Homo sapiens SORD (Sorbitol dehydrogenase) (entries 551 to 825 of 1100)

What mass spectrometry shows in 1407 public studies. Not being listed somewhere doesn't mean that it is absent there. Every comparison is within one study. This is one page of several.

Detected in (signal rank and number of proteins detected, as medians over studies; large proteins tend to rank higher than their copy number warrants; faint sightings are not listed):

* pelvis  rank 1600 of 5400 (1 study)
* HFFF2 cells (Homo sapiens with Human betaherpesvirus 5)  rank 1800 of 6800 (1 study)
* iPSC-derived neuronal cells  rank 1900 of 7600 (1 study)
* cervical squamous cell carcinoma cells  rank 1800 of 6300 (1 study)
* MDA-MB-468 cells  rank 1700 of 5600 (5 studies, 1200 to 2400)
* cardiac microtissue  rank 1300 of 3300 (1 study)
* RT-112 cells  rank 1100 of 2600 (2 studies, 1100 to 1200)
* Huh-7 Lunet cells  rank 1200 of 2700 (1 study)
* PANC-1 and stellate cell co-culture  rank 1000 of 2200 (1 study)
* induced neurons  rank 1700 of 5900 (5 studies, 900 to 2800)
* maternal-fetal contact region  rank 770 of 1200 (1 study)
* dental plaque (microbial community with Homo sapiens)  rank 1100 of 2500 (1 study)
* ES-2 cells  rank 1600 of 4800 (1 study)
* coronary artery endothelial cells  rank 1400 of 3900 (2 studies, 1000 to 1800)
* prefrontal cortex  rank 1600 of 5100 (2 studies, 660 to 2500)
* pancreatic cancer cell lines  rank 1300 of 3500 (1 study)
* NIH:OVCAR-3 cells  rank 1600 of 4900 (1 study)
* brain microvascular endothelial cells  rank 1600 of 4900 (5 studies, 1400 to 1700)
* HFFF2 cells  rank 1900 of 6700 (1 study)
* AC16 cells (Homo sapiens with Severe acute respiratory syndrome coronavirus 2)  rank 1500 of 4400 (1 study)
* OVCAR-8 cells  rank 1800 of 6000 (3 studies, 1400 to 1800)
* spleen  rank 1300 of 3200 (1 study)
* amygdala  rank 940 of 1700 (1 study)
* MKL-1 cells (Homo sapiens with Merkel cell polyomavirus)  rank 1400 of 3900 (1 study)
* pericytes (Homo sapiens with Severe acute respiratory syndrome coronavirus 2)  rank 1800 of 6500 (1 study)
* endothelial colony forming cells  rank 2100 of 8300 (1 study)
* SNU-423 cells  rank 1900 of 6600 (1 study)
* QBI-293 cells  rank 1900 of 7000 (1 study)
* bile duct  rank 1200 of 2800 (2 studies, 490 to 1900)
* neuroepithelial stem cells  rank 1300 of 3200 (1 study)
* HFFF-TERT fibroblasts (Homo sapiens with human cytomegalovirus)  rank 1800 of 5800 (1 study)
* PNT1A cells  rank 1700 of 5300 (1 study)
* Capan-2 cells  rank 1100 of 2400 (3 studies, 860 to 1500)
* hepatocyte-like cells  rank 1300 of 3300 (1 study)
* gingival crevicular fluid (Homo sapiens with microbial community)  rank 1200 of 2500 (1 study)
* Huh7 cells (Homo sapiens with Zika virus)  rank 1000 of 1800 (1 study)
* colon submucosa/wall  rank 1300 of 3000 (1 study)
* AMO-1 cells  rank 1500 of 3900 (2 studies, 1200 to 1800)
* MO3.13 cells  rank 1200 of 2600 (2 studies)
* LN-229 cells  rank 1300 of 2900 (1 study)
* 3D bone model  rank 1400 of 3300 (1 study)
* iPSC-derived endothelial cells  rank 2000 of 6700 (1 study)
* triple-negative breast cancer cells  rank 1100 of 2300 (1 study)
* heart left ventricle  rank 1800 of 5500 (3 studies, 1200 to 2200)
* tumor-associated macrophages  rank 1600 of 4700 (2 studies, 910 to 2300)
* melanoma  rank 2000 of 7300 (3 studies, 1200 to 2100)
* surgical drain fluid  rank 980 of 1700 (1 study)
* HFFF-TERT fibroblasts  rank 2000 of 6900 (2 studies, 1600 to 2300)
* umbilical vein endothelial cells  rank 1800 of 5400 (5 studies, 1200 to 2100)
* OVCAR-3 cells  rank 2200 of 8700 (2 studies, 1100 to 3400)
* NCI-H929 cells  rank 2200 of 8500 (1 study)
* sonicate fluid  rank 1000 of 1900 (2 studies, 650 to 1400)
* temporal lobe  rank 1500 of 3800 (1 study)
* paraganglioma  rank 1400 of 3500 (1 study)
* LM3 cells  rank 1800 of 5300 (1 study)
* iPSC-derived neural stem cells (Homo sapiens with Zika virus)  rank 940 of 1500 (1 study)
* A549 cells (Homo sapiens with Severe acute respiratory syndrome coronavirus 2)  rank 1500 of 4100 (4 studies, 1200 to 1800)
* acute myeloid leukemia cells  rank 1600 of 4300 (1 study)
* SK-HEP-1 cells  rank 1500 of 3600 (1 study)
* myospheres  rank 1200 of 2500 (1 study)
* NCI-H292 cells  rank 1100 of 2000 (1 study)
* SQ20B cells  rank 1400 of 3200 (1 study)
* T24 cells  rank 1300 of 3000 (3 studies, 1100 to 1700)
* CD4+CCR6+ T cells  rank 1700 of 5000 (1 study)
* SiHa cells (Homo sapiens with Human papillomavirus type 16)  rank 1500 of 3900 (1 study)
* LX-2 cells  rank 2100 of 7300 (2 studies, 1300 to 2900)
* Patu-T cells  rank 1300 of 2800 (1 study)
* HFFF-TERT fibroblasts (Homo sapiens with Vaccinia virus)  rank 2100 of 6900 (2 studies, 1700 to 2400)
* bronchial epithelial cells (Homo sapiens with Severe acute respiratory syndrome coronavirus 2)  rank 1800 of 5400 (1 study)
* gastric tumor tissue immune cells  rank 1000 of 1600 (1 study)
* cytotrophoblast progenitor cells  rank 1300 of 2900 (1 study)
* parietal cortex  rank 1500 of 3700 (1 study)
* COR-L24 cells  rank 2300 of 8500 (1 study)
* iPSC-derived neural stem cells (Homo sapiens with Dengue virus)  rank 970 of 1500 (1 study)
* A549-ACE2 cells (Homo sapiens with Severe acute respiratory syndrome-related coronavirus)  rank 1900 of 5700 (1 study)
* iPSC-derived dopaminergic neurons  rank 2300 of 8800 (1 study)
* intervertebral disc (Homo sapiens with Mycobacterium tuberculosis)  rank 930 of 1400 (1 study)
* skin fibroblasts  rank 1600 of 4300 (6 studies, 1400 to 2200)
* iPSC-derived neural stem cells  rank 970 of 1500 (1 study)
* iPSC-derived macrophages  rank 1700 of 4500 (4 studies, 1500 to 1900)
* neural stem cells  rank 2300 of 8400 (2 studies, 1900 to 2700)
* intestine  rank 1200 of 2400 (2 studies, 780 to 1700)
* Huh7 cells (Homo sapiens with Poliovirus)  rank 1100 of 1800 (1 study)
* bone marrow mesenchymal progenitor cells  rank 1500 of 3500 (1 study)
* LM2 cells  rank 2200 of 7400 (1 study)
* kidney tubular epithelial cells  rank 2400 of 9200 (1 study)
* monocytes  rank 1400 of 2900 (4 studies, 810 to 1800)
* cerebellar cortex  rank 980 of 1500 (1 study)
* bronchial epithelial cells (Homo sapiens with Severe acute respiratory syndrome-related coronavirus)  rank 1900 of 5400 (1 study)
* HK-2 cells (Homo sapiens with Severe acute respiratory syndrome coronavirus 2)  rank 1700 of 4300 (1 study)
* amniotic fluid cells  rank 1100 of 1800 (3 studies, 440 to 1200)
* craniopharyngioma  rank 1600 of 3600 (1 study)
* lung  rank 1600 of 4000 (8 studies, middle half 1400 to 1700)
* pancreatic stroma  rank 1900 of 5300 (1 study)
* macrophages  rank 1600 of 3600 (2 studies, 1500 to 1700)
* MRC-5 cells  rank 1800 of 4700 (2 studies, 1600 to 2000)
* right atrial appendage  rank 1600 of 3900 (1 study)
* kidney organoids  rank 1600 of 3800 (2 studies, 870 to 2400)
* synovial fibroblasts  rank 2000 of 6000 (1 study)
* skull bone marrow  rank 1700 of 4300 (1 study)
* dermal microvascular endothelial cells  rank 2200 of 6700 (2 studies, 1700 to 2600)
* A549-ACE2 cells (Homo sapiens with Severe acute respiratory syndrome coronavirus 2)  rank 2000 of 5700 (3 studies, 1600 to 3200)
* hTERT RPE-1 cells  rank 2200 of 7100 (3 studies, 1700 to 2400)
* left ventricle  rank 1900 of 5000 (5 studies, 1100 to 3400)
* Burkitt lymphoma tumor  rank 1900 of 4900 (1 study)
* sputum  rank 1300 of 2200 (2 studies, 930 to 1600)
* ascending colon  rank 1300 of 2300 (1 study)
* meibomian gland carcinoma cells  rank 1600 of 3800 (1 study)
* peripheral blood AML blasts  rank 2000 of 5500 (1 study)
* B-ALL cells  rank 1200 of 1800 (1 study)
* A549-ACE2 cells  rank 2000 of 5700 (3 studies, 1700 to 3400)
* NCI-H1568 cells  rank 2300 of 7200 (1 study)
* iPSC-derived midbrain dopaminergic neurons  rank 2200 of 6800 (2 studies, 1400 to 3000)
* pelvis bone marrow  rank 2000 of 5500 (1 study)
* induced hepatocytes  rank 2100 of 5900 (1 study)
* iPSC-derived neural cells  rank 2500 of 8300 (1 study)
* lung microvascular endothelial cells  rank 1900 of 4600 (1 study)
* MRC-5 cells (Homo sapiens with Simian adenovirus Y25 with Severe acute respiratory syndrome coronavirus 2)  rank 2100 of 5900 (1 study)
* KYSE-270 cells  rank 2500 of 8300 (1 study)
* AC16 cells  rank 2200 of 6500 (2 studies, 2100 to 2300)
* BT-549 cells  rank 2100 of 5900 (4 studies, 1800 to 2600)
* carotid atherosclerotic plaque  rank 1800 of 4400 (1 study)
* H1688 cells  rank 1300 of 2200 (1 study)
* HaCaT cells (Homo sapiens with Human alphaherpesvirus 1)  rank 2100 of 5800 (1 study)
* SW1710 cells  rank 1400 of 2500 (1 study)
* iPSC-derived cardioids  rank 1900 of 4600 (1 study)
* neutrophils  rank 1600 of 3200 (3 studies, 1400 to 1900)
* CaOV3 cells  rank 2000 of 5000 (1 study)
* SK-OV-3 cells  rank 1900 of 4400 (4 studies, 910 to 2300)
* iPSC-derived podocytes  rank 1600 of 3400 (1 study)
* trophectoderm stem cells  rank 1500 of 3000 (1 study)
* soleus muscle  rank 1700 of 3600 (1 study)
* ChiPS4 cells  rank 1800 of 3900 (1 study)
* CD4+ CAR-T cells  rank 2000 of 5100 (1 study)
* dentate gyrus  rank 2000 of 4900 (1 study)
* iris  rank 1500 of 2800 (1 study)
* DKFZ-BT66 cells  rank 2200 of 5700 (1 study)
* RPE1 cells  rank 1900 of 4600 (3 studies, 1500 to 2500)
* NUGC-4 cells  rank 1400 of 2300 (1 study)
* SUIT-2.028 cells  rank 1200 of 1700 (1 study)
* interventricular septum  rank 2100 of 5400 (1 study)
* BT12 cells  rank 1400 of 2400 (1 study)
* NCI-H1650 cells  rank 1700 of 3300 (1 study)
* amnion  rank 1300 of 2100 (1 study)
* HSC-6 cells  rank 1600 of 3200 (1 study)
* myoblasts  rank 1700 of 3400 (1 study)
* WM-266-4 cells  rank 1500 of 2500 (1 study)
* brain organoids (Homo sapiens with Oropouche virus)  rank 2100 of 5200 (1 study)
* RC-K8 cells  rank 2600 of 7800 (1 study)
* OCI-Ly1 cells  rank 2600 of 7900 (1 study)
* skeletal muscle  rank 1900 of 4200 (5 studies, 1700 to 3500)
* EBC-1 cells  rank 2500 of 7100 (1 study)
* SU-DIPGXIII cells  rank 1500 of 2600 (1 study)
* intermediate monocytes  rank 1900 of 4100 (1 study)
* monocytes (Homo sapiens with Zika virus)  rank 1600 of 2800 (1 study)
* HMEC-1 cells  rank 1700 of 3300 (1 study)
* myoblasts (Homo sapiens with Zika virus)  rank 1700 of 3300 (1 study)
* bone marrow mesenchymal stem cells  rank 1900 of 4000 (3 studies, 1100 to 2700)
* cholangiocytes  rank 2600 of 7500 (1 study)
* RH36 cells  rank 2000 of 4300 (1 study)
* occipital cortex  rank 1900 of 3800 (1 study)
* fibroblasts (Homo sapiens with Human betaherpesvirus 5)  rank 2500 of 6900 (1 study)
* patient-derived glioblastoma cells  rank 1900 of 4100 (1 study)
* T cells  rank 2000 of 4400 (5 studies, 260 to 3100)
* naive T cells  rank 2200 of 5400 (1 study)
* MM.1S cells  rank 2300 of 5600 (8 studies, middle half 1800 to 2800)
* left atrial appendage  rank 1400 of 2200 (1 study)
* coronary artery smooth muscle cells  rank 1900 of 3700 (2 studies, 1600 to 2200)
* iPSC-derived cardiomyocyte differentiation culture  rank 2000 of 4400 (1 study)
* QH cells  rank 1800 of 3500 (1 study)
* testis  rank 1900 of 3900 (2 studies, 1300 to 2600)
* dermal fibroblasts  rank 2300 of 5700 (9 studies, middle half 1800 to 2700)
* WI-38 cells  rank 1600 of 2500 (1 study)
* iPSC-derived microglia  rank 2200 of 4800 (4 studies, 1300 to 2800)
* tumor interstitial fluid  rank 1500 of 2200 (1 study)
* adipose tissue mast cells  rank 1700 of 3000 (1 study)
* olfactory neuroepithelial cells  rank 1700 of 2900 (1 study)
* trophectoderm-like cells  rank 2900 of 8600 (1 study)
* circulating osteoprogenitor cells  rank 1700 of 2900 (1 study)
* cardiac fibroblasts  rank 2000 of 3900 (1 study)
* LGG275 astrocytoma cells  rank 2300 of 5300 (1 study)
* bone marrow mesenchymal stromal cells  rank 2200 of 4800 (2 studies)
* Expi293F cells  rank 1800 of 3400 (1 study)
* KGN cells  rank 2000 of 4100 (3 studies, 1900 to 2700)
* glioblastoma stem cells  rank 1900 of 3400 (1 study)
* WPMY-1 cells  rank 1800 of 3100 (1 study)
* premotor cortex  rank 2000 of 3700 (1 study)
* SU.86.86 cells  rank 2900 of 7900 (1 study)
* motor cortex  rank 1800 of 3000 (1 study)
* middle temporal gyrus  rank 1900 of 3200 (1 study)
* BJ-5ta cells  rank 2600 of 6400 (1 study)
* KBM-7 cells  rank 2900 of 7500 (1 study)
* H1944 cells  rank 1700 of 2700 (1 study)
* OVSAHO cells  rank 2300 of 5000 (1 study)
* giant cell tumor of bone cells  rank 2800 of 7000 (1 study)
* visceral adipose tissue  rank 1600 of 2500 (1 study)
* H226 cells  rank 1900 of 3100 (1 study)
* blood platelets  rank 1700 of 2600 (2 studies, 1200 to 2200)
* SeAx cells  rank 2000 of 3500 (1 study)
* 2102Ep cells  rank 1900 of 3200 (1 study)
* vertebra bone marrow  rank 2500 of 5400 (1 study)
* CD4+ T cells  rank 2900 of 7700 (3 studies, 1800 to 4500)
* alveolar type 2 epithelial cells  rank 1700 of 2600 (1 study)
* memory T cells  rank 2500 of 5500 (1 study)
* CHLA-266 cells  rank 1800 of 2700 (1 study)
* sensorimotor cortex  rank 1900 of 3200 (1 study)
* SCC-25 cells  rank 1900 of 3300 (1 study)
* CuFi-5 cells  rank 2100 of 3700 (1 study)
* fibroblasts (Homo sapiens with Murine respirovirus)  rank 2900 of 7300 (1 study)
* astrocytes  rank 2400 of 4800 (2 studies, 1400 to 3400)
* hepatic progenitor cells  rank 2000 of 3400 (1 study)
* monocyte-derived mature dendritic cells  rank 2200 of 3900 (1 study)
* adipocytes  rank 1900 of 3000 (1 study)
* KURAMOCHI cells  rank 2500 of 5100 (1 study)
* skin mast cells  rank 1900 of 2900 (1 study)
* RMG-1 cells  rank 1800 of 2500 (1 study)
* monocyte-derived mature dendritic cells (Homo sapiens with Human alphaherpesvirus 1)  rank 2200 of 3900 (1 study)
* articular chondrocytes  rank 3000 of 7200 (1 study)
* mitral valve  rank 2000 of 3000 (1 study)
* melanoma tumor  rank 1900 of 2700 (1 study)
* fibroblasts  rank 3000 of 6800 (5 studies, 1400 to 5300)
* brainstem organoids  rank 2000 of 3000 (1 study)
* mature monocyte-derived dendritic cells (Homo sapiens with human herpesvirus 1)  rank 2300 of 3800 (1 study)
* monocyte-derived mature dendritic cells (Homo sapiens with Human alphaherpesvirus 2)  rank 2300 of 3900 (1 study)
* mature monocyte-derived dendritic cells  rank 2300 of 3800 (1 study)
* HFF-1 cells (Homo sapiens with Human betaherpesvirus 5)  rank 2700 of 5100 (1 study)
* 1BR3-hTERT cells  rank 3200 of 7400 (1 study)
* mature monocyte-derived dendritic cells (Homo sapiens with human herpesvirus 2)  rank 2400 of 3800 (1 study)
* OV231 cells  rank 3200 of 7200 (1 study)
* temporal cortex  rank 2700 of 4800 (2 studies, 2500 to 2800)
* bone marrow plasma cells  rank 2700 of 4900 (2 studies, 1900 to 3500)
* CD8+ CAR-T cells  rank 3200 of 6400 (1 study)
* BT-20 cells  rank 3200 of 6000 (2 studies, 2600 to 3800)
* aortic valve  rank 2500 of 3800 (1 study)
* foreskin fibroblasts  rank 3000 of 5100 (2 studies, 1700 to 4200)
* dermal lymphatic endothelial cells  rank 2900 of 4600 (1 study)
* HLE-B3 cells  rank 2900 of 4600 (1 study)
* astrocytes (Homo sapiens with Severe acute respiratory syndrome coronavirus 2)  rank 3200 of 5600 (1 study)
* ARPE-19 cells  rank 3600 of 6600 (2 studies, 2100 to 5000)
* osteoblasts  rank 3700 of 7100 (1 study)
* embryoid bodies  rank 3800 of 7200 (1 study)
* PEO1 cells  rank 3600 of 6300 (1 study)
* astrocytes (Homo sapiens with Human immunodeficiency virus 1 with Severe acute respiratory syndrome coronavirus 2)  rank 3400 of 5600 (1 study)
* valve interstitial cells  rank 4200 of 7600 (1 study)
* JHOC-5 cells  rank 4200 of 6900 (2 studies, 3000 to 5300)
* proximal tubular epithelial cells  rank 4000 of 6400 (1 study)
* N/TERT-1 keratinocytes  rank 4800 of 6900 (1 study)

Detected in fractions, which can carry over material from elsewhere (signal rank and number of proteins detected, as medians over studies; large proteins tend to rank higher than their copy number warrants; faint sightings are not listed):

* seminal plasma, extracellular vesicles  rank 4 of 2200 (1 study)
* primary hepatocytes, culture medium  rank 26 of 870 (1 study)
* lens, urea-insoluble fraction  rank 25 of 400 (1 study)
* liver, RIPA-soluble fraction  rank 74 of 2200 (1 study)
* liver, S9 fraction  rank 55 of 850 (1 study)
* LNCaP cells, extracellular vesicles  rank 150 of 3800 (1 study)
* LS1034 cells, culture medium  rank 190 of 5700 (1 study)
* liver, microsomes  rank 160 of 3800 (1 study)
* DiFi cells, extracellular nanoparticles  rank 96 of 1300 (1 study)
* liver, low-speed pellet  rank 170 of 3600 (1 study)
* PC-3 cells, extracellular vesicles  rank 180 of 3600 (1 study)
* liver, mitochondria  rank 75 of 480 (1 study)
* red blood cells, membranes  rank 130 of 1100 (1 study)
* U937 cells, culture medium  rank 180 of 2100 (1 study)
* DiFi cells, supermeres  rank 130 of 1100 (2 studies, 130 to 140)
* COLO 205 cells, extracellular vesicles  rank 190 of 2100 (1 study)
* spinal cord, synaptoneurosomes  rank 310 of 5500 (1 study)
* liver, RIPA-insoluble fraction  rank 170 of 1600 (1 study)
* MIA PaCa-2 cells, soluble fraction  rank 200 of 2000 (1 study)
* nasal epithelial cells, mucus  rank 290 of 4000 (1 study)
* glioblastoma cells, culture medium  rank 220 of 2300 (1 study)
* RT4 cells, amyloid fraction  rank 170 of 1300 (1 study)
* HT-29 cells, culture medium  rank 220 of 2200 (1 study)
* HD-MB03 cells, nucleus  rank 230 of 2200 (1 study)
* MDS-L cells, nucleus  rank 250 of 2400 (1 study)
* hippocampus, lysis buffer extract  rank 340 of 4300 (1 study)
* COLO 205 cells, culture medium  rank 260 of 2200 (1 study)
* KM12L4a cells, culture medium  rank 310 of 2700 (1 study)